CELE_Y39B6A.1, Histidine-rich glycoprotein-like in Caenorhabditis elegans

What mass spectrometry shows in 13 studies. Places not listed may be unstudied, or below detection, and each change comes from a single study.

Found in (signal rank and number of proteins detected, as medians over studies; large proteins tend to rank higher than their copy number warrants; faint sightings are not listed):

intestine	#310 of 2100 (1 study)
whole organism	#880 of 4500 (5 studies, 550 to 2300)
adult worm	#690 of 2100 (1 study)
whole body	#1200 of 5100 (3 studies, 1100 to 1400)

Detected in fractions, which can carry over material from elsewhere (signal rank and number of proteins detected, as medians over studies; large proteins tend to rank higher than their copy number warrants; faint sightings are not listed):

whole animal, insoluble fraction	#360 of 3900 (1 study)

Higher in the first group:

adult day 10 vs adult day 1 [single whole adult Caenorhabditis elegans worms]: 2.3× (n=10)
adult day 5 vs adult day 1 [single whole adult Caenorhabditis elegans worms]: 1.5× (n=11)
day 15 vs day 1 of adulthood, wild type [whole adult C. elegans worms]: 4.2× (n=4)
ptl-1(ok621) knockout vs wild type [whole adult Caenorhabditis elegans worms at day 2]: 7.2× (n=3)

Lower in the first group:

urolithin A vs untreated [whole wild-type Caenorhabditis elegans nematodes]: 2.2× (n=3)
tif-1A RNAi vs control RNAi at adult day 12 [whole adult Caenorhabditis elegans worms fed E. coli HT115]: 2.8× (n=5)

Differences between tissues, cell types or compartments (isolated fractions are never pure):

gonad vs intestine, tissue pooled from five worms [Caenorhabditis elegans]: quantified only in intestine, 5 worms (n=4)